## Homo sapiens ZNF44 (Zinc finger protein 44) [P15621]

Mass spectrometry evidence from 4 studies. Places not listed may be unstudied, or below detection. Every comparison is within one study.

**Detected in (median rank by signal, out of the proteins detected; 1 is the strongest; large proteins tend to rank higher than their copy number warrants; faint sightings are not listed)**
  293T cells | rank 4400 of 7600 (1 study)
  293T cells (Homo sapiens with Severe acute respiratory syndrome coronavirus 2) | rank 4400 of 7600 (1 study)
  pancreatic cancer cells | rank 4000 of 6300 (1 study)
  Huh7 cells (Homo sapiens with Severe acute respiratory syndrome coronavirus 2) | rank 4600 of 7600 (1 study)
  Huh7 cells | rank 4600 of 7600 (1 study)

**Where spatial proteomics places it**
  cytosol (UniProt gives nucleus) | NCI-H1975 cells

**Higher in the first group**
  compound T (48 h) vs DMSO — human PC3 cells — 2.3x (n=3)